Proteome of MYC-driven hepatocellular carcinoma compared with normal liver in LAP-tTA/tetO-MYC mice (1 to 261 of 522)

This conditional mouse model uses a liver-specific, tetracycline-regulated transactivator (LAP-tTA) to control a human MYC transgene in hepatocytes; when MYC is switched on, the mice develop liver cancer. Tumour tissue from MYC-on animals was compared with normal liver from animals in which MYC was not overexpressed. MYC is a transcription factor that drives cell growth, ribosome biogenesis and anabolic metabolism.

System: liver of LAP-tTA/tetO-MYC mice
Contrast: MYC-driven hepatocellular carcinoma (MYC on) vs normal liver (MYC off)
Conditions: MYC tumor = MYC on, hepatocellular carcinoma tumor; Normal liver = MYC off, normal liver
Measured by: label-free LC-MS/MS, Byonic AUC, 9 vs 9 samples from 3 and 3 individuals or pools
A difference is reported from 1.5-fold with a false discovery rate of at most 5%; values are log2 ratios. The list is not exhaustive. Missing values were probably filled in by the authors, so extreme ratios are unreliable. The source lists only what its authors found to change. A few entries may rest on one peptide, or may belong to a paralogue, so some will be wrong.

Of 751 proteins compared, 261 were higher and 261 lower in “MYC tumor” than in “Normal liver”.

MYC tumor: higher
SET: +5.5, 9/9 agree; HNRNPA1: +5.3, 9/9 agree; NCL: +4.4, 9/9 agree; PHGDH: +4.4, 9/9 agree; PTMA: +4.2, 9/9 agree; AFP: +4.1, 9/9 agree; NPM1: +4.0, 9/9 agree; RBM3: +3.7, 9/9 agree; PSAP: +3.2, 9/9 agree; VIM: +3.2, 9/9 agree; HMGN2: +3.2, 9/9 agree; PSAT1: +3.1, 9/9 agree; STMN1: +3.0, 9/9 agree; FN1: +3.0, 9/9 agree; KNG1: +2.9, 9/9 agree; COL4A2: +2.9, 9/9 agree; NOLC1: +2.9, 9/9 agree.
VAT1: +2.9, 9/9 agree; RAN: +2.8, 9/9 agree; HNRNPU: +2.8, 9/9 agree; PKM: +2.7, 9/9 agree; EIF3I: +2.7, 9/9 agree; HSPG2: +2.7, 9/9 agree; HNRNPC: +2.7, 9/9 agree; TUBA1B: +2.7, 9/9 agree; MT1: +2.7, 9/9 agree; MIF: +2.7, 9/9 agree; MYBBP1A: +2.6, 9/9 agree; SF3B3: +2.6, 9/9 agree; CFL1: +2.6, 9/9 agree; LGALS1: +2.6, 9/9 agree; TPT1: +2.6, 9/9 agree; MAT2A: +2.5, 9/9 agree; APOE: +2.5, 9/9 agree.
FGB: +2.5, 9/9 agree; TUBA1A: +2.5, 9/9 agree; ATXN10: +2.5, 9/9 agree; SRSF3: +2.5, 9/9 agree; ALB: +2.5, 9/9 agree; DDX21: +2.5, 9/9 agree; HPX: +2.5, 9/9 agree; CSE1L: +2.5, 9/9 agree; PA2G4: +2.5, 9/9 agree; HSP90AB1: +2.4, 9/9 agree; EIF4A2: +2.4, 9/9 agree; AHSG: +2.4, 9/9 agree; IPO4: +2.4, 9/9 agree; MARCKSL1: +2.4, 9/9 agree; EZR: +2.4, 9/9 agree; LAMB2: +2.3, 9/9 agree; FGG: +2.3, 9/9 agree.
TTR: +2.3, 9/9 agree; CTSD: +2.3, 9/9 agree; CTSZ: +2.3, 9/9 agree; PFN1: +2.3, 9/9 agree; NSUN2: +2.3, 9/9 agree; UBAP2: +2.3, 9/9 agree; LGALS3: +2.3, 9/9 agree; IMPDH2: +2.3, 9/9 agree; SARS: +2.3, 9/9 agree; RPS5: +2.3, 9/9 agree; ANXA2: +2.3, 9/9 agree; TFRC: +2.3, 9/9 agree; CP: +2.2, 9/9 agree; DDX17: +2.2, 9/9 agree; COL18A1: +2.1, 9/9 agree; TARDBP: +2.1, 9/9 agree; SRSF1: +2.1, 9/9 agree.
RANBP1: +2.1, 9/9 agree; AGRN: +2.1, 9/9 agree; H2AFJ: +2.1, 9/9 agree; DDX3X: +2.1, 9/9 agree; PCNA: +2.1, 9/9 agree; ATP6V1A: +2.1, 9/9 agree; G6PDX: +2.1, 9/9 agree; HMGB2: +2.0, 9/9 agree; NAP1L1: +2.0, 9/9 agree; CAP1: +2.0, 9/9 agree; NID2: +2.0, 9/9 agree; CDV3: +2.0, 9/9 agree; HSP90AA1: +2.0, 9/9 agree; ALDH18A1: +2.0, 9/9 agree; PCBP1: +2.0, 9/9 agree; PAICS: +2.0, 9/9 agree; ATP6V1B2: +2.0, 9/9 agree.
PPID: +2.0, 9/9 agree; RPL11: +2.0, 9/9 agree; CCT5: +1.9, 9/9 agree; CNBP: +1.9, 9/9 agree; CDC42: +1.9, 9/9 agree; JPT1: +1.9, 9/9 agree; CCT3: +1.9, 9/9 agree; SERBP1: +1.9, 9/9 agree; IDH3A: +1.9, 9/9 agree; KPNB1: +1.9, 9/9 agree; UBAP2L: +1.9, 9/9 agree; RPSA: +1.9, 9/9 agree; YBX1: +1.8, 9/9 agree; TAGLN2: +1.8, 9/9 agree; APOA2: +1.8, 9/9 agree; EIF3B: +1.8, 9/9 agree; PLG: +1.8, 9/9 agree.
NUDC: +1.8, 9/9 agree; EIF3H: +1.8, 9/9 agree; HMGB1: +1.8, 9/9 agree; IGF2R: +1.8, 9/9 agree; HNRNPA3: +1.8, 9/9 agree; APRT: +1.8, 9/9 agree; ARF4: +1.8, 9/9 agree; HSPA8: +1.7, 9/9 agree; ABCF1: +1.7, 9/9 agree; TMPO: +1.7, 9/9 agree; FKBP4: +1.7, 9/9 agree; CAPRIN1: +1.7, 9/9 agree; ALDH1B1: +1.7, 9/9 agree; VDAC2: +1.7, 9/9 agree; PRPF8: +1.7, 9/9 agree; LARP4: +1.7, 9/9 agree; LMNB1: +1.7, 9/9 agree.
HNRNPL: +1.7, 9/9 agree; HNRNPK: +1.7, 9/9 agree; RBM39: +1.7, 9/9 agree; COL1A1: +1.7, 9/9 agree; COL6A1: +1.7, 9/9 agree; TUBB5: +1.7, 9/9 agree; RCC2: +1.6, 9/9 agree; TRIM28: +1.6, 9/9 agree; LRPPRC: +1.6, 9/9 agree; COL4A1: +1.6, 9/9 agree; RPS17: +1.6, 9/9 agree.

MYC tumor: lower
FABP1: -5.9, 9/9 agree; GSTA3: -5.2, 9/9 agree; CPS1: -5.1, 9/9 agree; SCP2: -5.0, 9/9 agree; ACAA2: -5.0, 9/9 agree; ACAA1B: -5.0, 9/9 agree; FAH: -4.9, 9/9 agree; BHMT: -4.7, 9/9 agree; ADH1: -4.7, 9/9 agree; GSTM1: -4.7, 9/9 agree; CAT: -4.7, 9/9 agree; ALDH1A1: -4.7, 9/9 agree; ACAA1A: -4.5, 9/9 agree; ALDOB: -4.5, 9/9 agree; MGST1: -4.5, 9/9 agree; HMGCS2: -4.5, 9/9 agree; RIDA: -4.4, 9/9 agree; SOD1: -4.4, 9/9 agree; RGN: -4.3, 9/9 agree; TM205 protein (Tmem205): -4.2, 9/9 agree; MAT1A: -4.1, 9/9 agree; AKR1C6: -4.0, 9/9 agree; GSTZ1: -4.0, 9/9 agree; OTC: -3.9, 9/9 agree; CES3A: -3.9, 9/9 agree.
IDH1: -3.8, 9/9 agree; ALDH2: -3.7, 9/9 agree; SORD: -3.7, 9/9 agree; GNMT: -3.7, 9/9 agree; GSTA1: -3.5, 9/9 agree; ALDH1L1: -3.5, 9/9 agree; CYB5A: -3.5, 9/9 agree; HAGH: -3.4, 9/9 agree; PGRMC1: -3.4, 9/9 agree; UGT1A9: -3.4, 9/9 agree; GLUD1: -3.3, 9/9 agree; NDRG2: -3.3, 9/9 agree; CES1D: -3.3, 9/9 agree; UGT1A1: -3.3, 9/9 agree; GLO1: -3.3, 9/9 agree; ALDH6A1: -3.2, 9/9 agree; ARG1: -3.1, 9/9 agree; HPD: -3.1, 9/9 agree; GSTP1: -3.1, 9/9 agree; EPHX2: -3.0, 9/9 agree; AGXT2: -3.0, 9/9 agree; FBP1: -3.0, 9/9 agree; ASS1: -2.9, 9/9 agree; AHCY: -2.9, 9/9 agree; DECR1: -2.9, 9/9 agree.
ALDH4A1: -2.8, 9/9 agree; DDT: -2.8, 9/9 agree; ETFB: -2.8, 9/9 agree; GRHPR: -2.8, 9/9 agree; HACL1: -2.7, 9/9 agree; SARDH: -2.7, 9/9 agree; AASS: -2.7, 9/9 agree; GCLM: -2.7, 9/9 agree; BDH1: -2.7, 9/9 agree; SUOX: -2.7, 9/9 agree; GSTA2: -2.7, 9/9 agree; PDLIM1: -2.7, 9/9 agree; ASL: -2.7, 9/9 agree; ACOX1: -2.6, 9/9 agree; NMT1: -2.6, 9/9 agree; DPYS: -2.6, 9/9 agree; SLC2A2: -2.6, 9/9 agree; PRDX5: -2.6, 9/9 agree; HAO1: -2.6, 9/9 agree; GCLC: -2.6, 9/9 agree; CES1F: -2.5, 9/9 agree; PBLD2: -2.5, 9/9 agree; ACSM1: -2.5, 9/9 agree; UOX: -2.5, 9/9 agree; CYP2D10: -2.5, 9/9 agree.
GSTT1: -2.5, 9/9 agree; PRDX6: -2.5, 9/9 agree; ASPDH: -2.4, 9/9 agree; ALDH8A1: -2.4, 9/9 agree; CHDH: -2.4, 9/9 agree; ETFA: -2.4, 9/9 agree; FTCD: -2.4, 9/9 agree; ACP1: -2.4, 9/9 agree; SUCLG2: -2.4, 9/9 agree; HGD: -2.3, 9/9 agree; ACAT1: -2.3, 9/9 agree; SEPHS2: -2.3, 9/9 agree; CES2A: -2.3, 9/9 agree; ETFDH: -2.3, 9/9 agree; SEC14L2: -2.3, 9/9 agree; SELENBP2: -2.3, 9/9 agree; ALDH7A1: -2.2, 9/9 agree; CRYZ: -2.2, 9/9 agree; NOP56: -2.2, 9/9 agree; GSTK1: -2.2, 9/9 agree; TALDO1: -2.2, 9/9 agree; ACAT2: -2.2, 9/9 agree; COX5B: -2.1, 9/9 agree; CYP2F2: -2.1, 9/9 agree; PYGL: -2.1, 9/9 agree.
BCKDHA: -2.1, 9/9 agree; 43892: -2.1, 9/9 agree; CES2E: -2.1, 9/9 agree; NDUFA4: -2.1, 9/9 agree; SDHB: -2.1, 9/9 agree; COX6C: -2.0, 9/9 agree; URAH: -2.0, 9/9 agree; CES3B: -2.0, 9/9 agree; DBT: -2.0, 9/9 agree; XYLB: -2.0, 9/9 agree; UGT2A3: -2.0, 9/9 agree; EHHADH: -2.0, 9/9 agree; GULO: -2.0, 9/9 agree; UQCRQ: -2.0, 9/9 agree; SLC25A1: -1.9, 9/9 agree; DMGDH: -1.9, 9/9 agree; ABHD14B: -1.9, 9/9 agree; TST: -1.9, 9/9 agree; BPHL: -1.9, 9/9 agree; ACADL: -1.9, 9/9 agree; AKR1A1: -1.9, 9/9 agree; SLC9A3R1: -1.9, 9/9 agree; HSD11B1: -1.9, 9/9 agree; COX5A: -1.9, 9/9 agree; ACSL1: -1.9, 9/9 agree.
NQO2: -1.9, 9/9 agree; BLVRB: -1.9, 9/9 agree; H6PD: -1.9, 9/9 agree; TKFC: -1.8, 9/9 agree; AGMAT: -1.8, 9/9 agree; PKLR: -1.8, 9/9 agree.

The proteins higher in tumours include nucleolar and ribosome-biogenesis factors that are classic MYC targets (NCL, NPM1, NOLC1, MYBBP1A), serine-synthesis enzymes (PHGDH, PSAT1) and the fetal liver marker AFP. The lower side is dominated by mature hepatocyte functions: the urea cycle (CPS1, OTC), fatty-acid oxidation and ketogenesis (ACAA1A, ACAA1B, ACAA2, HMGCS2), and methionine metabolism (BHMT, MAT1A, GNMT). Because tumour is compared with whole normal tissue, part of the difference reflects loss of hepatocyte differentiation and added stroma, seen in extracellular matrix proteins such as FN1, COL4A2 and HSPG2. The nine runs per group are three technical repeats of each of three animals, so the comparison rests on only three individuals per group.